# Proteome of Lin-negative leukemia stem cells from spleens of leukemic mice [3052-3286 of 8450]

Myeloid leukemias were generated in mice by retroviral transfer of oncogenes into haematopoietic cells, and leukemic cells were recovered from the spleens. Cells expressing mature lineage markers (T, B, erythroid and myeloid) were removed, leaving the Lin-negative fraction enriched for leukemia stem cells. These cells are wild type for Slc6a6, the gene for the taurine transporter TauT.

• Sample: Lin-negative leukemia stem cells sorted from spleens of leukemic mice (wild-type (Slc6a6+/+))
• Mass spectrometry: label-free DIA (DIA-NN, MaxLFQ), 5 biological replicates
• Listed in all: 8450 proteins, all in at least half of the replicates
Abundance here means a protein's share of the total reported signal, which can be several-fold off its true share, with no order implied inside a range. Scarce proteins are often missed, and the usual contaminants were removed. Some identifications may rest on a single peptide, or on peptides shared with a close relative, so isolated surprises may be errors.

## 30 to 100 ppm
• Abcb10
• Abcg2
• Acad11
• Acot2
• Aen
• Alg3
• Anapc4
• Anapc5
• Ankrd28
• Ap3s1
• Arb2a
• Arfip1
• Arl1
• Armc6
• Armc8
• Atf1
• Atl2
• Atp5mg
• Bcl11a
• Birc2
• Bnip1
• Bnip3l
• Bod1l
• Cd81
• Cdk7
• Cep135
• Cetn3
• Chaf1a
• Chd1
• Chtf18
• Cip2a
• Clip1
• Clk2
• Cmpk2
• Cnot8
• Coa7
• Cog7
• Cpd
• Cpped1
• Cpsf4
• Cpsf7
• Cstb
• Ctps2
• Custos
• Cwf19l1
• Cyba
• Cyp4f16
• Cyp51a1
• Dcp1a
• Dera
• Dffa
• Dguok
• Dhx30
• Dlg1
• Dnajb6
• Dpcd
• Dpp9
• Dpy19l1
• Eef1akmt2
• Eef2k
• Ei24
• Eif2d
• Elp4
• Emc4
• Emc8
• Ensa
• Eri3
• Erlin1
• Fbxo22
• Fbxo3
• Fem1b
• Fkbp15
• Fntb
• Gga2
• Gimap1
• Gmip
• Gnas
• Gripap1
• Gtf2a2
• Herc2
• Hgh1
• Hip1r
• Hmox2
• Hoxc5
• Hs1bp3
• Hsd17b11
• Htatsf1
• Ifnar2
• Ift56
• Ighg1
• Ikbkb
• Ints5
• Ints9
• Irf2bp1
• Irgm1
• Isg20l2
• Jaml
• Kif16b
• Kifc5b
• Klc1
• Klhdc4
• Kptn
• L3mbtl4
• Lamtor1
• Lemd2
• Lmf2
• Lrch4
• Map2k2
• Max
• Mcat
• Mmgt1
• Mocs3
• Mrpl16
• Mrpl23
• Mrpl3
• Mrpl38
• Mrpl42
• Mrpl49
• Mrps2
• Mrps21
• Mrps33
• Mrrf
• Mtfr1l
• Mug1
• Myb
• Naa16
• Nadk2
• Nat2
• Nelfa
• Nelfcd
• Nme3
• Nusap1
• Ovca2
• Pafah1b2
• Paip1
• Papss2
• Pcf11
• Pcid2
• Pcm1
• Pcyox1
• Pdia5
• Pelo
• Pggt1b
• Phactr4
• Phip
• Poglut1
• Polr1b
• Polr3e
• Ppp1r11
• Ppp3cb
• Prkch
• Prpf39
• Psrc1
• Ptdss2
• Ptpn12
• Qrich1
• Qtrt1
• Rabggta
• Ralb
• Rap1gds1
• Rbm15
• Rbm19
• Rbms1
• Rela
• Rftn1
• Ring1
• Riok1
• Riok2
• Ripk1
• Rnf220
• Rpap3
• Saal1
• Scd2
• Scnm1
• Scyl1
• Senp1
• Senp3
• Sfswap
• Sh3kbp1
• Sigmar1
• Sirt1
• Skic3
• Slbp
• Slc22a3
• Slc25a17
• Slc4a1ap
• Smarcal1
• Spast
• St3gal1
• Stat6
• Stx17
• Stx8
• Supt4h1a/Supt4h1b
• Surf2
• Svil
• Tacc1
• Taf6
• Tbcel
• Tbk1
• Tbrg4
• Tfb1m
• Tfip11
• Thoc7
• Tmed3
• Tmem254
• Tmem87a
• Topbp1
• Tox4
• Trim58
• Trrap
• Tspan8
• Txnrd2
• Tyms
• Uba5
• Ubl4a
• Ufl1
• Uqcc1
• Uros
• Usf2
• Usp47
• Vcpip1
• Vma12
• Vps41
• Vti1b
• Wac
• Wiz
• Wnk1
• Ythdf3
• Zdhhc13
• Zmym4
• Znf143
• Znf281
• Znf326
• Znf574
• Zw10